BT_3761 GNAT family N-acetyltransferase, Bacteroides thetaiotaomicron

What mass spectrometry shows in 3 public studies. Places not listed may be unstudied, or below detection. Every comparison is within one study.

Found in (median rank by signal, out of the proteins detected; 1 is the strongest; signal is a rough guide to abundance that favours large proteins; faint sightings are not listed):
cultured cells (Bacteroides thetaiotaomicron with Agathobacter rectalis)  rank 940 of 2000 (1 study)
cultured cells  rank 940 of 1900 (2 studies, 900 to 980)

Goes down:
rokA (glucokinase) deletion vs wild type — whole cells of Bacteroides thetaiotaomicron VPI-5482 — 1.6× (n=5)
rokA deletion in ppGpp0 background vs ppGpp0 alone — whole cells of Bacteroides thetaiotaomicron VPI-5482 — 2.3× (n=6)